Zea mays LOC100273481 (Alpha/beta hydrolase fold-3 domain-containing protein)

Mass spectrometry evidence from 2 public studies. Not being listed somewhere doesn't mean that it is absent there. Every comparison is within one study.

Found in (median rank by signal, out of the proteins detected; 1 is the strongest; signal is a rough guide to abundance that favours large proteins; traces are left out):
  leaf — rank 1000 of 1500 (1 study)
  root — rank 1500 of 3200 (2 studies, 520 to 2500)

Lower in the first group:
  PEG osmotic stress vs control in tolerant line [leaves of popcorn maize seedlings of the osmotic-tolerant inbred line 1824-2]: 2.6x (n=3)
  PEG osmotic stress vs control in sensitive line [leaves of popcorn maize seedlings of the osmotic-sensitive inbred line 1877-3]: 3.1x (n=3)
  PEG osmotic stress vs control in sensitive line [roots of popcorn maize seedlings of the osmotic-sensitive inbred line 1877-3]: 2.2x (n=3)